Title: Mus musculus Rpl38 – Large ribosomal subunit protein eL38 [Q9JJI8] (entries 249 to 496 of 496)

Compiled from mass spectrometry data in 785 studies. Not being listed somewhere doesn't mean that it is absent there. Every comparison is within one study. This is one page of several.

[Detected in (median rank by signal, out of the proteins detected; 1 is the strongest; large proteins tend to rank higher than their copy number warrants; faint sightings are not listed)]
* Purkinje cells | rank 960 of 2600 (1 study)
* left ventricle | rank 1300 of 4900 (4 studies, 1000 to 1900)
* colon tuft cells | rank 570 of 830 (1 study)
* muscle satellite cells | rank 1000 of 2700 (1 study)
* 4-cell embryo | rank 1100 of 3300 (2 studies, 850 to 1400)
* ileum (Mus musculus with Schistosoma mansoni) | rank 660 of 1100 (1 study)
* cortical neurons (Mus musculus with West Nile virus) | rank 1400 of 4800 (1 study)
* skeletal muscle fibers | rank 820 of 1700 (2 studies, 430 to 1200)
* monocytic MDSCs | rank 880 of 1900 (1 study)
* brain | rank 1500 of 5300 (36 studies, middle half 1000 to 2100)
* late 2-cell embryo | rank 1500 of 5200 (2 studies, 1400 to 1500)
* Th17 cells | rank 1400 of 4600 (2 studies, 370 to 2400)
* lymph node T cells | rank 1800 of 7000 (1 study)
* 2-cell embryo | rank 810 of 1500 (1 study)
* synovial fluid cells | rank 1200 of 3100 (1 study)
* subcutaneous adipose tissue | rank 1700 of 6200 (2 studies, 1600 to 1800)
* hepatocellular carcinoma tumor | rank 720 of 1100 (1 study)
* induced regulatory T cells | rank 1300 of 3800 (1 study)
* heart infarct border zone | rank 1200 of 2900 (1 study)
* cone photoreceptors | rank 730 of 1100 (1 study)
* Th2 cells | rank 1900 of 7200 (2 studies, 260 to 3500)
* right atrium | rank 1600 of 5500 (2 studies, 1100 to 2200)
* triceps brachii muscle | rank 1000 of 2000 (1 study)
* spleen T cells | rank 1300 of 3300 (1 study)
* right ventricle | rank 1600 of 4900 (3 studies, 1600 to 2200)
* hippocampus | rank 1500 of 4400 (35 studies, middle half 970 to 1900)
* trachea | rank 840 of 1300 (1 study)
* lymph node fibroblastic reticular cells | rank 1200 of 2800 (1 study)
* hippocampal graft (Homo sapiens with Mus musculus) | rank 2100 of 7600 (1 study)
* aorta | rank 1500 of 4000 (4 studies, 890 to 2000)
* blood myeloid cells | rank 1900 of 6000 (1 study)
* kidney cortex | rank 990 of 1700 (1 study)
* IMG microglial cells | rank 2100 of 7700 (2 studies, 750 to 3500)
* superior mesenteric artery | rank 1200 of 2400 (1 study)
* frontal cortex | rank 1800 of 5400 (2 studies, 920 to 2700)
* heart left ventricle | rank 1600 of 4200 (3 studies, 660 to 1800)
* muscle | rank 1500 of 3500 (2 studies, 1100 to 1900)
* hippocampal slice culture | rank 1000 of 1800 (1 study)
* cerebral cortex | rank 1900 of 5600 (12 studies, middle half 720 to 2400)
* sublingual gland | rank 1600 of 3900 (1 study)
* preosteoclasts | rank 1900 of 5600 (1 study)
* motor cortex | rank 1200 of 2100 (1 study)
* saliva | rank 1300 of 2700 (1 study)
* nucleus accumbens | rank 1900 of 5400 (1 study)
* lung tumor | rank 1900 of 5000 (2 studies, 1200 to 2600)
* bone marrow neutrophils | rank 1700 of 4000 (3 studies, 1600 to 2100)
* striatum | rank 2000 of 5400 (8 studies, middle half 1200 to 3100)
* liver sinusoidal endothelial cells | rank 2200 of 6500 (1 study)
* LLC cells | rank 2000 of 5500 (1 study)
* B16 cells | rank 2000 of 5600 (1 study)
* sciatic nerve | rank 1800 of 4500 (5 studies, 1100 to 1900)
* cortical GFP-negative cells | rank 1700 of 3900 (2 studies)
* aortic root | rank 1400 of 2400 (1 study)
* kidney abscess (Mus musculus with Staphylococcus aureus) | rank 1300 of 2100 (1 study)
* urine | rank 1300 of 2000 (1 study)
* glomerular endothelial cells | rank 1800 of 4000 (1 study)
* dorsal root ganglion macrophages | rank 1200 of 1900 (1 study)
* mesangial cells | rank 1700 of 3500 (1 study)
* mixed forebrain culture | rank 1700 of 3300 (1 study)
* reticulocytes | rank 1400 of 2000 (1 study)
* ML-1 cells | rank 2600 of 7000 (1 study)
* abscess interface (Mus musculus with Staphylococcus aureus) | rank 1500 of 2200 (1 study)
* MH22a cells | rank 2500 of 6300 (1 study)
* cortico-hippocampal neurons | rank 2000 of 3800 (1 study)
* N9 microglia | rank 2600 of 6300 (1 study)
* cortex | rank 2100 of 4200 (3 studies, 840 to 2200)
* sperm | rank 2200 of 4200 (3 studies, 1300 to 2900)
* corpus callosum | rank 2400 of 5100 (2 studies, 2000 to 2900)
* podocytes | rank 2500 of 5500 (2 studies, 1700 to 3400)
* cerebrospinal fluid | rank 1800 of 2800 (1 study)
* liver endothelial cells | rank 2300 of 4100 (1 study)
* lung neutrophils | rank 2200 of 4000 (2 studies, 2200 to 2300)
* NSC-34 cells | rank 3200 of 6300 (1 study)
* kidney glomerulus | rank 3900 of 8800 (1 study)
* circle of Willis | rank 2700 of 4000 (1 study)
* thalamus | rank 4000 of 8800 (1 study)
* prefrontal cortex | rank 3200 of 5600 (4 studies, 2600 to 3400)
* diaphragm | rank 3400 of 6100 (1 study)
* cortical astrocytes | rank 3700 of 6500 (1 study)
* forebrain | rank 4500 of 7600 (1 study)

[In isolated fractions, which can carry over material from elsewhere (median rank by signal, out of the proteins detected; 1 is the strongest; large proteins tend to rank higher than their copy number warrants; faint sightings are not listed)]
* Neuro-2a cells, soluble fraction | rank 29 of 1300 (1 study)
* RAW264.7 cells, phagosomes | rank 57 of 2800 (1 study)
* pancreas, peptide fraction (molecular weight cut-off filtrate) | rank 27 of 510 (1 study)
* bone marrow-derived macrophages, phagosomes | rank 57 of 2100 (1 study)
* embryonic stem cells, ribosome-associated proteins | rank 40 of 730 (1 study)
* neocortex, polysomes | rank 67 of 2000 (1 study)
* B16-F10 cells, protein aggregates | rank 59 of 1400 (1 study)
* neocortex, 80S ribosomes | rank 85 of 2200 (1 study)
* forebrain, ribosome-enriched fraction | rank 40 of 400 (1 study)
* stem cells, chromatin | rank 160 of 4300 (1 study)
* Neuro-2a cells, insoluble fraction | rank 70 of 800 (1 study)
* Engelbreth-Holm-Swarm sarcoma, extracellular matrix | rank 110 of 1600 (1 study)
* embryonic stem cells, acid-extracted histones | rank 94 of 1200 (1 study)
* pluripotent stem cells, chromatin | rank 220 of 5600 (1 study)
* testis, 80S ribosomes | rank 110 of 1400 (1 study)
* embryonic stem cells, ribosome pellet | rank 81 of 730 (1 study)
* frontal cortex, synaptosomes | rank 200 of 3000 (1 study)
* embryonic stem cells, chromatin | rank 220 of 3500 (4 studies, 50 to 2300)
* embryonic tissues, ribosomes | rank 89 of 570 (1 study)
* dermal fibroblasts, extracellular matrix | rank 66 of 250 (1 study)
* brain microvessels, microvascular fragments | rank 410 of 9100 (1 study)
* liver, nuclear extract | rank 340 of 6500 (1 study)
* thymus, ribosomes | rank 67 of 230 (1 study)
* cortical neuron soma, soma | rank 350 of 5800 (1 study)
* embryonic stem cells, nucleus | rank 340 of 5400 (2 studies, 260 to 420)
* MC3T3-E1 cells, matrix vesicles | rank 190 of 1600 (1 study)
* induced regulatory T cells, cell surface | rank 240 of 2400 (1 study)
* GT1-7 cells, light organelle pellet | rank 290 of 3500 (1 study)
* hepatic stellate cells, cytosol | rank 290 of 3100 (1 study)
* brown adipocytes, mitochondria | rank 310 of 3200 (1 study)
* dental epithelium, nucleus | rank 250 of 2000 (1 study)
* cortical neurons, membranes | rank 270 of 1900 (1 study)
* cerebral cortex, cytosol | rank 570 of 8200 (1 study)
* leptotene/zygotene spermatocytes, chromatin | rank 270 of 1700 (1 study)
* hepatic stellate cells, membranes | rank 410 of 3900 (1 study)
* GT1-7 cells, mitochondria | rank 400 of 3400 (1 study)
* iKras PDAC cells, OOPS organic phase | rank 370 of 2800 (1 study)
* bone marrow-derived dendritic cells, phagosomes | rank 340 of 2300 (1 study)
* hippocampus, cytosol | rank 630 of 7800 (1 study)
* bone marrow, membranes | rank 670 of 8500 (1 study)
* embryonic stem cells, cytosol | rank 430 of 3300 (1 study)
* liver, mitochondria | rank 380 of 2400 (3 studies, 220 to 590)
* kidney, nuclear extract | rank 660 of 7200 (1 study)
* pancreas, extracellular matrix-enriched fraction | rank 280 of 1200 (1 study)
* mesothelial cells, cytosol | rank 620 of 4200 (1 study)
* macrophages, ribosomes | rank 360 of 1400 (1 study)
* J774 macrophages, light membranes | rank 530 of 3100 (1 study)
* retina photoreceptor segments, photoreceptor segments | rank 580 of 3000 (1 study)
* liver, pericentric heterochromatin | rank 490 of 2100 (1 study)
* brain, pericentric heterochromatin | rank 570 of 2800 (1 study)
* E0771 LM2 cells, plasma membrane | rank 640 of 3300 (1 study)
* brain, nucleus | rank 620 of 3100 (1 study)
* liver, nucleus | rank 590 of 2800 (1 study)
* lung, nuclear extract | rank 1000 of 7400 (1 study)
* embryonic fibroblasts, chromatin gradient fraction 2 | rank 520 of 1900 (1 study)
* inferior colliculus, synaptosome-enriched P2 fraction | rank 810 of 4700 (1 study)
* embryonic fibroblasts, chromatin gradient fraction 4 | rank 530 of 1900 (1 study)
* liver, post-nuclear supernatant | rank 780 of 3800 (1 study)
* embryonic fibroblasts, membranes | rank 770 of 3700 (1 study)
* C2C12 cells, cytoplasm | rank 1100 of 6900 (1 study)
* cancer-associated fibroblasts, culture medium | rank 770 of 3400 (1 study)
* heart, decellularized extracellular matrix | rank 680 of 2600 (1 study)
* embryonic stem cells, mitotic chromosomes | rank 760 of 3100 (1 study)
* hippocampus, synaptosomes | rank 1200 of 8100 (1 study)
* cerebral cortex, synaptosomes | rank 1200 of 8100 (1 study)
* liver, cytoplasm | rank 1100 of 6600 (1 study)
* bone marrow, cytoplasm | rank 1200 of 7300 (1 study)
* liver, membranes | rank 850 of 3500 (1 study)
* MH-S cells, extracellular vesicles | rank 940 of 4300 (1 study)
* embryonic stem cells, nuclear extract | rank 760 of 2700 (1 study)
* mesothelial cells, membranes | rank 1200 of 6000 (1 study)
* small intestinal epithelial cells, cytosol | rank 1100 of 4900 (1 study)
* brain, extracellular vesicles | rank 1100 of 3700 (1 study)
* small intestinal epithelial cells, membranes | rank 1400 of 6400 (1 study)
* brain endothelial cells, extracellular vesicles | rank 1300 of 4900 (1 study)
* striatum, synaptosomes | rank 1700 of 7800 (1 study)
* heart left ventricle, soluble fraction | rank 1700 of 5500 (1 study)

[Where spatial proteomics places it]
* ribosome | kidney, liver, tibialis anterior muscle

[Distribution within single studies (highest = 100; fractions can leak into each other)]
* skeletal muscle 100, liver 49, lung 48, heart 46, down to kidney 36
* thymus 100, spleen 91, lung 16, kidney 8
* blastocyst 100, morula 46, 8-cell embryo 24, MII oocytes 18, down to late 2-cell embryo 11
* skeletal muscle 100, muscle-tendon junction 93, tendon 36
* BV-2 cells 100, cultured microglia 95, microglia 31
* liver 100, kidney 50, brain 29
* liver 100, large intestine 71, spleen 65, bone marrow 62, down to small intestine 11
* dorsal root ganglion 100, paw skin 61, dorsal spinal cord 28, sciatic nerve 6
* fractions of 4T1 cells: large extracellular vesicles 100, 2800 g pellet 98, blebbisomes 39, small extracellular vesicles 38, down to motile vesicles 7

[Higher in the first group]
* 8-cell embryo vs 4-cell embryo, in mouse oocytes and preimplantation embryos: 2.1× (n=3)
* angiotensin II infusion vs saline, in aorta segments of adult male Apoe-/- mice: 2.4× (n=48)
* angiotensin II infusion vs saline, in aorta segments of adult male Ldlr-/- mice: 2.3× (n=48)
* LPS + IL-4 stimulation vs naive, in primary B cells from mouse lymph nodes, activated in culture: 1.8× (n=3)
* activated vs naive, in primary B cells from mouse lymph nodes: 3.2× (n=3)
* LPS and IL-4 (24 h) vs naive, in CD19+ B cells sorted from lymph nodes of adult C57BL/6 mice: 2.1× (n=3)
* anti-IgM (40 h) vs naive, in B cells purified from lymph nodes of adult C57BL/6 mice: 1.8× (n=3)
* anti-IgM + anti-CD40 (40 h) vs naive, in B cells purified from lymph nodes of adult C57BL/6 mice: 2× (n=3)
* blastocyst vs full-grown oocyte, in blastocysts from C57BL/6J female x PWK/PhJ male mice, cultured in vitro from 8-cell embryos vs full-grown oocytes of C57BL/6J female mice: 6.1× (n=2)
* insulin (10 nM, 6 h) vs untreated, in conditioned serum-free medium of differentiated C2C12 myotubes: 1.6× (n=5)
* CD3/CD28 activation for 48 h vs non-stimulated, empty vector, in primary CD4+ T cells from mice transduced with an empty vector: 1.7× (n=4)
* CD3/CD28 stimulation for 48 h vs not stimulated, Foxk1 knockout, in CD8+ T cells from wild-type mice: 2.3× (n=4)
* C. rodentium-attached vs non-attached cells, wild-type infection at 6 dpi, in EpCAM+ colonic epithelial cells sorted from distal colon of C57BL/6 mice: 1.3× (n=3)
* RAPIDASH eluate vs sucrose cushion pellet, in ribosome-associated proteins enriched by RAPIDASH from mouse E14 embryonic stem cells vs ribosome-containing sucrose cushion pellet from mouse E14 embryonic stem cells: 1.8× (n=3)
* 48 h vs 0 h, in mouse embryonic stem cell-derived gastruloids: 3.4× (n=3)
* 96 h vs 0 h, in mouse embryonic stem cell-derived gastruloids: 2.9× (n=3)
* 120 h vs 0 h, in mouse embryonic stem cell-derived gastruloids: 3.3× (n=3)
* NPLC0393 vs no NPLC0393, both with CCl4, in liver of male C57BL/6 mice: 1.4× (n=3)
* IgE and IL-33 vs untreated, in cultured primary mouse mast cells: 2.4× (n=4)
* IL-4 and IL-33 vs untreated, in cultured primary mouse mast cells: 2.8× (n=4)
* IgE, IL-4 and IL-33 vs untreated, in cultured primary mouse mast cells: 2.8× (n=4)
* morula vs 8-cell embryo, in mouse oocytes and preimplantation embryos: 1.8× (n=3)
* 24 h activation with anti-CD3/CD28 vs resting, young mice, in naive CD4+ T cells purified from spleens of mice: 2.1× (n=3)
* activated (CD11a-positive) vs control (CD11a-negative) CD4+ T cells, in P2rx7 knockout mice, in flow-sorted splenic CD4+ T cells from Plasmodium chabaudi-infected mice at day 6 of infection: 1.6× (n=3)
* smooth muscle-specific LRP1 knockout vs wild type, in superior mesenteric artery of 14-week-old mice: 1.7× (n=4)

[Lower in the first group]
* Myc knockout vs control, in splenic follicular B cells from mice, sorted and activated in culture with anti-IgM and IL-4 for 24 h: 2× (n=3)
* methyl beta-cyclodextrin (6 h) vs vehicle, in membrane fraction of bone marrow cells from INR leukemic mice cultured ex vivo: 1.7× (n=3)
* 4 weeks vs 1 week of age, in brain of C57BL/6J mice: 1.9× (n=9)
* ZNG1 mutant vs wild type, both with Beng50, in cultured mouse cells with mutant ZNG1 vs cultured mouse cells with wild-type ZNG1: 1.7× (n=4)
* CYLD-deficient vs wild-type, day 3 of reprogramming, in mouse embryonic fibroblasts and early iPSC colonies during reprogramming with Yamanaka factors: 1.6× (n=3)
* 2i + LIF medium vs serum + LIF medium, in chromatin purified by SPACE from 46C mouse embryonic stem cells: 1.7× (n=2)
* day 4 neutrophils vs day 0 progenitors, control cells, in neutrophils differentiated from mouse Hoxb8 cells for 4 days vs mouse Hoxb8 cell-derived progenitors, before differentiation: 2.8× (n=3)
* high-fat diet-induced obesity vs chow-fed control, in inguinal white adipose tissue of adult male C57BL/6J mice: 1.9× (n=5)
* day 21 vs day 7 of osteogenic differentiation, in matrix vesicles isolated from extracellular matrix of MC3T3-E1 mouse osteoblast cultures: 8.7× (n=3)
* E15.5 vs E14, in neocortex lysate of CD-1 mice: 1.7× (n=3)
* 14-week-old vs 4-week-old females, in sciatic nerve of C57BL/6J mice: 1.5× (n=3)
* exercise training vs sedentary, in triceps muscle of mice: 1.5× (n=5)

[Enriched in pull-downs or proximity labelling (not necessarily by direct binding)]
* doxycycline-induced V2 complementation vs no doxycycline, in BiCAP GFP-trap pull-downs of FAM134B1-Venus fragment complexes from C2C12 myotubes: 2.2× (n=4)
* FAM134B1/FAM134B2 complex pull-down vs uninduced control, in BiCAP GFP-trap pull-downs of FAM134B1-Venus fragment complexes from C2C12 myotubes: 3.1× (n=4)
* Myc-BirA*-TRIM67 deltaRING pull-down vs Myc-BirA* alone, in streptavidin pull-downs of biotinylated proteins from cultured mouse embryonic cortical neurons: 2.2× (n=2)
* TUBA4A pull-down vs GFP alone, in affinity pull-downs from cultured mouse cells: 3.9× (n=8)
* TurboID pull-down vs general negative control, in TurboID streptavidin pull-downs from mouse embryonic fibroblast cells: 2.2× (n=5)
* Klf2 pull-down vs control pull-down, in nuclear extracts of mouse embryonic stem cells incubated with beads: 2.2× (n=2, technical repeats)
* Morc3-3xFLAG pull-down vs untagged control pull-down, in anti-FLAG pull-downs from crosslinked chromatin of mouse embryonic stem cells: quantified only in Morc3-FLAG (n=3)
* EU-labelled vs no-EU control, 0 h of NANOG degradation, in EU-RNA click-chemistry pull-downs from mouse embryonic stem cells: quantified only in EU 0 h (n=3)
* EU-labelled vs no-EU control, 2 h of NANOG degradation, in EU-RNA click-chemistry pull-downs from mouse embryonic stem cells: quantified only in EU 2 h (n=3)
* EU-labelled vs no-EU control, 6 h of NANOG degradation, in EU-RNA click-chemistry pull-downs from mouse embryonic stem cells: quantified only in EU 6 h (n=3)
* GTF3C1 pull-down vs control pull-down, in anti-FLAG pull-downs from mouse embryonic stem cells: quantified only in GTF3C1 bait (n=3)
* HA ribosome pull-down vs control without HA, sham surgery, in TRAP eluates from hearts of RiboTag mice: 45× (n=4)
* HA ribosome pull-down vs control without HA, after transverse aortic constriction, in TRAP eluates from hearts of RiboTag mice: 84× (n=4)
* TRF2 ChIP vs IgG ChIP, in ChIP pull-downs of crosslinked chromatin from mouse liver: quantified only in TRF2 ChIP (n=4)
* GST-Zfp697 pull-down vs GST alone, in GST pull-downs from nuclear extracts of livers of adult male C57BL/6N mice: 5.9× (n=3)
* Anxa1-Cre APEX2 pull-down vs Cre-negative control, Lrrk2 G2019S vehicle, in streptavidin pull-downs of APEX2-biotinylated proteins from the substantia nigra pars compacta of adult mice with Anxa1-Cre-targeted dopamine neurons: 9.9× (n=3)

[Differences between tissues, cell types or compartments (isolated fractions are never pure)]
* MoVes vs small EVs, in extracellular vesicles from mouse 4T1 breast cancer cells: 4.9× lower (n=3)
* MoVes vs large EVs, in extracellular vesicles from mouse 4T1 breast cancer cells: 17× lower (n=3)
* brain capillary fraction vs whole brain lysate, in Mus musculus: 1.7× higher (n=4)
* isolated brain endothelial cells vs full brain tissue, in Mus musculus: 2.9× higher (n=4)
* cerebellum vs frontal cortex, in Mus musculus: 2.2× lower (n=8)
* GFP-positive interneurons vs GFP-negative cells, both from sham mice, in Mus musculus: 2.7× higher (n=6)
* dorsal spinal cord vs dorsal root ganglia, in Mus musculus: 3.6× lower (n=6)
* heart vs skeletal muscle, in Mus musculus: 2.1× lower (n=4)
* kidney vs brain, in Mus musculus: 1.7× higher (n=2)
* kidney vs liver, ZT4, in Mus musculus nuclear extract: 2× lower (n=3)
* kidney vs liver, ZT7, in Mus musculus nuclear extract: 2.8× lower (n=3)
* kidney vs liver, ZT10, in Mus musculus nuclear extract: 2× lower (n=3)
* liver vs kidney, in Mus musculus: 1.3× higher (n=4)
* liver vs brain, in Mus musculus: 3.4× higher (n=2)
* lung vs kidney, in Mus musculus: 1.8× higher (n=3)
* lung vs liver, ZT7, in Mus musculus nuclear extract: 4.8× lower (n=3)
* lung vs liver, ZT10, in Mus musculus nuclear extract: 2.8× lower (n=3)
* nucleus vs whole cell input, in mouse neural stem cells: 1.6× higher (n=4)
* nucleus vs cytosol, in mouse neural stem cells: 1.9× higher (n=4)
* sorted mast cells vs total peritoneal exudate cells, in Mus musculus: 2.4× lower (n=6)
* outer nuclear layer vs photoreceptor segments, in control mice, in Mus musculus: 20× lower (n=6)
* TIS vs parental cell lysate, in Mus musculus T-cell blasts: 8.2× lower (n=3)
* exosomes vs parental cell lysate, in Mus musculus T-cell blasts: 4.7× lower (n=3)
* TIS vs parental cell lysate, in Mus musculus T-cell blasts: 2.7× lower (n=3)
* exosomes vs parental cell lysate, in Mus musculus T-cell blasts: 2.2× lower (n=3)
* tendon vs central muscle, in soleus muscle of mice, dissected into parts: 2.8× lower (n=4)
* tendon vs muscle-tendon junction, in soleus muscle of mice, dissected into parts: 2.7× lower (n=4)

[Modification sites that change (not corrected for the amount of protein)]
* S59 phosphorylation (Q9JJI8): wild-type ULK1 vs kinase-dead ULK1, in mouse embryonic fibroblast lysate immobilized on beads, on-bead in vitro kinase assay: 29× higher (n=3)